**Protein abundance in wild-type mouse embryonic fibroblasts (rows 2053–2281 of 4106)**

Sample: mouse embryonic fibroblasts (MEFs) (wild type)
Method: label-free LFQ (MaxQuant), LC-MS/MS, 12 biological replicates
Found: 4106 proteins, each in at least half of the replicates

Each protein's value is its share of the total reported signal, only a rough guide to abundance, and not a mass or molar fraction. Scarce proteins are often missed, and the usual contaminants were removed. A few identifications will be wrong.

Rank	Gene	Protein	Amount (ppm)	Found in
2053	Wdr43	WD repeat-containing protein 43	37	12/12
2054	Ppp4c	Serine/threonine-protein phosphatase 4 catalytic subunit	36	12/12
2055	Tbl2	Transducin beta-like protein 2	36	12/12
2056	Hs1bp3	HCLS1-binding protein 3	36	12/12
2057	Ncln	BOS complex subunit NCLN	36	12/12
2058	Ppa2	Inorganic pyrophosphatase 2, mitochondrial	36	12/12
2059	Ifi30	Gamma-interferon-inducible lysosomal thiol reductase	36	12/12
2060	Adpgk	ADP-dependent glucokinase	36	12/12
2061	Nifk	MKI67 FHA domain-interacting nucleolar phosphoprotein	36	12/12
2062	Ube2h	Ubiquitin-conjugating enzyme E2 H	36	12/12
2063	Cpt2	Carnitine O-palmitoyltransferase 2, mitochondrial	36	12/12
2064	RtcA	RNA 3'-terminal phosphate cyclase	36	12/12
2065	Npm3	Nucleoplasmin-3	36	12/12
2066	Ddi2	Protein DDI1 homolog 2	36	12/12
2067	Gnl1	Guanine nucleotide-binding protein-like 1	36	12/12
2068	Pdp1	[Pyruvate dehydrogenase [acetyl-transferring]]-phosphatase 1, mitochondrial	36	12/12
2069	Lmod1	Leiomodin-1	36	12/12
2070	Slirp	SRA stem-loop-interacting RNA-binding protein, mitochondrial	36	12/12
2071	Heatr1	HEAT repeat-containing protein 1	36	12/12
2072	Urod	Uroporphyrinogen decarboxylase	36	12/12
2073	Ddx42	ATP-dependent RNA helicase DDX42	36	12/12
2074	Ncaph	Condensin complex subunit 2	36	12/12
2075	Znf638	Zinc finger protein 638	36	12/12
2076	Ncstn	Nicastrin	36	12/12
2077	Gulp1	PTB domain-containing engulfment adapter protein 1	36	12/12
2078	Adgre5	Adhesion G protein-coupled receptor E5	36	12/12
2079	Rbm28	RNA-binding protein 28	36	12/12
2080	Rad23a	UV excision repair protein RAD23 homolog A	35	12/12
2081	Ccdc124	Coiled-coil domain-containing protein 124	35	12/12
2082	Mbd3	Methyl-CpG-binding domain protein 3	35	12/12
2083	Eps15	Epidermal growth factor receptor substrate 15	35	12/12
2084	H2-D1/H2-L	H-2 class I histocompatibility antigen, D-B alpha chain	35	12/12
2085	Eci2	Enoyl-CoA delta isomerase 2	35	12/12
2086	Wdr18	WD repeat-containing protein 18	35	12/12
2087	Crnkl1	Crooked neck-like protein 1	35	12/12
2088	Crot	Peroxisomal carnitine O-octanoyltransferase	35	12/12
2089	Plgrkt	Plasminogen receptor (KT)	35	12/12
2090	Usp39	Ubiquitin carboxyl-terminal hydrolase 39	35	12/12
2091	Grwd1	Glutamate-rich WD repeat-containing protein 1	35	12/12
2092	Sh3bp1	SH3 domain-binding protein 1	35	12/12
2093	Pcca	Propionyl-CoA carboxylase alpha chain, mitochondrial	35	12/12
2094	Casp8	Caspase-8	35	12/12
2095	Rpia	Ribose-5-phosphate isomerase	35	12/12
2096	Chmp2b	Charged multivesicular body protein 2b	35	10/12
2097	Birc6	Dual E2 ubiquitin-conjugating enzyme/E3 ubiquitin-protein ligase BIRC6	35	12/12
2098	Fam114a2	Protein FAM114A2	35	12/12
2099	Kif4	Chromosome-associated kinesin KIF4	35	12/12
2100	Ebna1bp2	Probable rRNA-processing protein EBP2	35	12/12
2101	Tnpo3	Transportin-3	35	12/12
2102	Atad1	Outer mitochondrial transmembrane helix translocase	35	12/12
2103	Gale	UDP-glucose 4-epimerase	35	12/12
2104	Tra2a	Transformer-2 protein homolog alpha	35	12/12
2105	Erbin	Erbin	35	12/12
2106	Bud31	Protein BUD31 homolog	35	12/12
2107	Rab9a	Ras-related protein Rab-9A	35	12/12
2108	Aaas	Aladin	35	12/12
2109	Zfr	Zinc finger RNA-binding protein	34	12/12
2110	Hccs	Holocytochrome c-type synthase	34	12/12
2111	Npc1	NPC intracellular cholesterol transporter 1	34	12/12
2112	Snta1	Alpha-1-syntrophin	34	12/12
2113	Necap2	Adaptin ear-binding coat-associated protein 2	34	11/12
2114	Bag2	BAG family molecular chaperone regulator 2	34	12/12
2115	Gcc2	GRIP and coiled-coil domain-containing protein 2	34	10/12
2116	Gtpbp1	GTP-binding protein 1	34	12/12
2117	Cdkn2a	Tumor suppressor ARF	34	12/12
2118	Smad3	Mothers against decapentaplegic homolog 3	34	12/12
2119	Ndufs7	NADH dehydrogenase [ubiquinone] iron-sulfur protein 7, mitochondrial	34	12/12
2120	Ssu72	RNA polymerase II subunit A C-terminal domain phosphatase SSU72	34	12/12
2121	Ap1m1	AP-1 complex subunit mu-1	34	12/12
2122	Hdhd2	Haloacid dehalogenase-like hydrolase domain-containing protein 2	34	12/12
2123	Dag1	Dystroglycan 1	34	12/12
2124	Rbpj	Recombining binding protein suppressor of hairless	34	12/12
2125	Nufip2	FMR1-interacting protein NUFIP2	34	12/12
2126	Ppme1	Protein phosphatase methylesterase 1	33	12/12
2127	Arl6ip1	ADP-ribosylation factor-like protein 6-interacting protein 1	33	12/12
2128	Yes1	Tyrosine-protein kinase Yes	33	12/12
2129	Mki67	Proliferation marker protein Ki-67	33	12/12
2130	Gstm5	Glutathione S-transferase Mu 5	33	12/12
2131	Ivd	Isovaleryl-CoA dehydrogenase, mitochondrial	33	12/12
2132	Eif2b4	Translation initiation factor eIF2B subunit delta	33	12/12
2133	Scamp3	Secretory carrier-associated membrane protein 3	33	12/12
2134	Rab23	Ras-related protein Rab-23	33	12/12
2135	Tm9sf2	Transmembrane 9 superfamily member 2	33	12/12
2136	Clptm1	Putative lipid scramblase CLPTM1	33	12/12
2137	Tmem214	Transmembrane protein 214	33	12/12
2138	Fads1	Acyl-CoA (8-3)-desaturase	33	12/12
2139	Ube2c	Ubiquitin-conjugating enzyme E2 C	33	12/12
2140	Tspo	Translocator protein	33	12/12
2141	Cdk5	Cyclin-dependent kinase 5	33	12/12
2142	Ptk2	Focal adhesion kinase 1	33	12/12
2143	Itsn1	Intersectin-1	33	12/12
2144	Clpx	ATP-dependent clpX-like chaperone, mitochondrial	33	12/12
2145	Hk2	Hexokinase-2	33	12/12
2146	Serpinb1a	Leukocyte elastase inhibitor A	33	12/12
2147	Scrib	Protein scribble homolog	33	12/12
2148	Actr10	Actin-related protein 10	33	12/12
2149	Dock5	Dedicator of cytokinesis protein 5	33	12/12
2150	Dnajc9	DnaJ homolog subfamily C member 9	33	12/12
2151	Seh1l	Nucleoporin SEH1	33	12/12
2152	Smad1	Mothers against decapentaplegic homolog 1	32	12/12
2153	Mia3	Transport and Golgi organization protein 1 homolog	32	12/12
2154	Hmga1	High mobility group protein HMG-I/HMG-Y	32	12/12
2155	Htra2	Serine protease HTRA2, mitochondrial	32	12/12
2156	Vps28	Vacuolar protein sorting-associated protein 28 homolog	32	12/12
2157	Vps35l	VPS35 endosomal protein-sorting factor-like	32	12/12
2158	Sf3b6	Splicing factor 3B subunit 6	32	12/12
2159	Tmt1a	Methyltransferase like 7A1	32	12/12
2160	Wipi2	WD repeat domain phosphoinositide-interacting protein 2	32	12/12
2161	Zc3h15	Zinc finger CCCH domain-containing protein 15	32	12/12
2162	Nhlrc2	NHL repeat-containing protein 2	32	12/12
2163	Nab2	NGFI-A-binding protein 2	32	12/12
2164	Scyl1	N-terminal kinase-like protein	32	12/12
2165	Prpsap1	Phosphoribosyl pyrophosphate synthase-associated protein 1	32	12/12
2166	Mob4	MOB-like protein phocein	32	12/12
2167	Map9	Microtubule-associated protein 9	32	12/12
2168	Rasa3	Ras GTPase-activating protein 3	32	12/12
2169	Ap1g1	AP-1 complex subunit gamma-1	32	12/12
2170	Ubl5	Ubiquitin-like protein 5	32	12/12
2171	Hagh	Hydroxyacylglutathione hydrolase, mitochondrial	32	12/12
2172	Gng5	Guanine nucleotide-binding protein G(I)/G(S)/G(O) subunit gamma-5	32	12/12
2173	Pea15	Astrocytic phosphoprotein PEA-15	32	12/12
2174	Lsm12	Protein LSM12	31	12/12
2175	Nip7	60S ribosome subunit biogenesis protein NIP7 homolog	31	12/12
2176	Ubqln4	Ubiquilin-4	31	12/12
2177	Golim4	Golgi integral membrane protein 4	31	12/12
2178	Dctn3	Dynactin subunit 3	31	12/12
2179	Rbm12	RNA-binding protein 12	31	12/12
2180	Gigyf2	GRB10-interacting GYF protein 2	31	12/12
2181	Ankrd17	Ankyrin repeat domain-containing protein 17	31	12/12
2182	Eif2b5	Translation initiation factor eIF2B subunit epsilon	31	12/12
2183	Mfsd10	Major facilitator superfamily domain-containing protein 10	31	12/12
2184	Cdh11	Cadherin-11	31	12/12
2185	Hibch	3-hydroxyisobutyryl-CoA hydrolase, mitochondrial	31	12/12
2186	Ppp3r1	Calcineurin subunit B type 1	31	12/12
2187	Tsr1	Pre-rRNA-processing protein TSR1 homolog	31	12/12
2188	Nat10	RNA cytidine acetyltransferase	31	12/12
2189	Poglut1	Protein O-glucosyltransferase 1	31	12/12
2190	Cpe	Carboxypeptidase E	31	12/12
2191	Dtymk	Thymidylate kinase	31	11/12
2192	Ik	Protein Red	31	12/12
2193	Apool	MICOS complex subunit Mic27	31	12/12
2194	Acad8	Isobutyryl-CoA dehydrogenase, mitochondrial	31	12/12
2195	Nxn	Nucleoredoxin	31	12/12
2196	Trip12	E3 ubiquitin-protein ligase TRIP12	31	12/12
2197	Kctd12	BTB/POZ domain-containing protein KCTD12	30	12/12
2198	Mecr	Enoyl-[acyl-carrier-protein] reductase, mitochondrial	30	12/12
2199	Fam98a	Protein FAM98A	30	12/12
2200	Rnf2	E3 ubiquitin-protein ligase RING2	30	12/12
2201	Arsa	Arylsulfatase A	30	12/12
2202	Ccdc25	Coiled-coil domain-containing protein 25	30	12/12
2203	Ctnnbl1	Beta-catenin-like protein 1	30	12/12
2204	Zc3hc1	Zinc finger C3HC-type protein 1	30	12/12
2205	Gpx8	Probable glutathione peroxidase 8	30	12/12
2206	Dynll2	Dynein light chain 2, cytoplasmic	30	12/12
2207	Arhgef1	Rho guanine nucleotide exchange factor 1	30	12/12
2208	Trim47	E3 ubiquitin-protein ligase TRIM47	30	12/12
2209	Ap3s1	AP-3 complex subunit sigma-1	30	12/12
2210	Nop10	H/ACA ribonucleoprotein complex subunit 3	30	12/12
2211	Smoc2	SPARC-related modular calcium-binding protein 2	30	12/12
2212	Inpp1	Inositol polyphosphate 1-phosphatase	30	11/12
2213	Galk2	N-acetylgalactosamine kinase	30	12/12
2214	Dhx38	Pre-mRNA-splicing factor ATP-dependent RNA helicase PRP16	30	12/12
2215	Eif2b2	Translation initiation factor eIF2B subunit beta	30	12/12
2216	Gga1	ADP-ribosylation factor-binding protein GGA1	30	12/12
2217	Ndufc2	NADH dehydrogenase [ubiquinone] 1 subunit C2	30	12/12
2218	Mrps22	Small ribosomal subunit protein mS22	30	12/12
2219	Skic3	Superkiller complex protein 3	30	12/12
2220	Septin10	Septin-10	30	12/12
2221	Commd2	COMM domain-containing protein 2	29	12/12
2222	Nfkb1	Nuclear factor NF-kappa-B p105 subunit	29	12/12
2223	Abhd12	Lysophosphatidylserine lipase ABHD12	29	12/12
2224	Clcn5	H(+)/Cl(-) exchange transporter 5	29	12/12
2225	Dcakd	Dephospho-CoA kinase domain-containing protein	29	12/12
2226	Trip10	Cdc42-interacting protein 4	29	12/12
2227	Plcb3	1-phosphatidylinositol 4,5-bisphosphate phosphodiesterase beta-3	29	12/12
2228	Bles03	UPF0696 protein C11orf68 homolog	29	12/12
2229	Ripk1	Receptor-interacting serine/threonine-protein kinase 1	29	12/12
2230	Cuta	Protein CutA	29	12/12
2231	Wdr6	tRNA (34-2'-O)-methyltransferase regulator WDR6	29	12/12
2232	Bcl2l13	Bcl-2-like protein 13	29	12/12
2233	Agk	Acylglycerol kinase, mitochondrial	29	12/12
2234	Mapre2	Microtubule-associated protein RP/EB family member 2	29	12/12
2235	Rfc1	Replication factor C subunit 1	29	12/12
2236	Diaph1	Protein diaphanous homolog 1	29	12/12
2237	Supt4h1b/Supt4h1a	Transcription elongation factor SPT4-B	29	12/12
2238	Smndc1	Survival of motor neuron-related-splicing factor 30	29	12/12
2239	Epha2	Ephrin type-A receptor 2	29	12/12
2240	Faf1	FAS-associated factor 1	29	12/12
2241	Rpl22l1	Ribosomal protein eL22-like 1	29	12/12
2242	Mcmbp	Mini-chromosome maintenance complex-binding protein	29	12/12
2243	Arl8b	ADP-ribosylation factor-like protein 8B	28	7/12
2244	Tmem106b	Transmembrane protein 106B	28	12/12
2245	Serpinb8	Serpin B8	28	12/12
2246	Zcchc8	Zinc finger CCHC domain-containing protein 8	28	12/12
2247	Sec11a	Signal peptidase complex catalytic subunit SEC11A	28	12/12
2248	Spcs3	Signal peptidase complex subunit 3	28	12/12
2249	Arhgap17	Rho GTPase-activating protein 17	28	12/12
2250	Pwp1	Periodic tryptophan protein 1 homolog	28	12/12
2251	Thoc3	THO complex subunit 3	28	12/12
2252	Colec12	Collectin-12	28	12/12
2253	Ahctf1	Protein ELYS	28	12/12
2254	Nedd8	Ubiquitin-like protein NEDD8	28	11/12
2255	Phldb1	Pleckstrin homology-like domain family B member 1	28	12/12
2256	Ech1	Delta(3,5)-Delta(2,4)-dienoyl-CoA isomerase, mitochondrial	28	12/12
2257	Fkbp5	Peptidyl-prolyl cis-trans isomerase FKBP5	28	12/12
2258	Ube2v2	Ubiquitin-conjugating enzyme E2 variant 2	28	12/12
2259	Ilkap	Integrin-linked kinase-associated serine/threonine phosphatase 2C	28	12/12
2260	Nubp1	Cytosolic Fe-S cluster assembly factor NUBP1	28	12/12
2261	Prps1l1	ribose-phosphate diphosphokinase	28	12/12
2262	Ptcd3	Small ribosomal subunit protein mS39	28	12/12
2263	Prp4k	Serine/threonine-protein kinase PRP4 homolog	28	12/12
2264	Ndufb3	NADH dehydrogenase [ubiquinone] 1 beta subcomplex subunit 3	28	12/12
2265	Rasa1	Ras GTPase-activating protein 1	28	12/12
2266	Pofut1	GDP-fucose protein O-fucosyltransferase 1	28	12/12
2267	Mtor	Serine/threonine-protein kinase mTOR	28	12/12
2268	Agfg1	Arf-GAP domain and FG repeat-containing protein 1	28	12/12
2269	Gipc1	PDZ domain-containing protein GIPC1	28	12/12
2270	Xrcc5	X-ray repair cross-complementing protein 5	28	12/12
2271	Ptk7	Inactive tyrosine-protein kinase 7	28	12/12
2272	Surf2	Surfeit locus protein 2	28	8/12
2273	Lactb2	Endoribonuclease LACTB2	27	12/12
2274	Thumpd1	THUMP domain-containing protein 1	27	12/12
2275	Slc25a20	Mitochondrial carnitine/acylcarnitine carrier protein	27	12/12
2276	Xrcc6	X-ray repair cross-complementing protein 6	27	12/12
2277	Lrrc40	Leucine-rich repeat-containing protein 40	27	12/12
2278	Degs1	Sphingolipid delta(4)-desaturase DES1	27	12/12
2279	Mad2l1	Mitotic spindle assembly checkpoint protein MAD2A	27	11/12
2280	Kif23	Kinesin-like protein KIF23	27	12/12
2281	Poldip2	Polymerase delta-interacting protein 2	27	12/12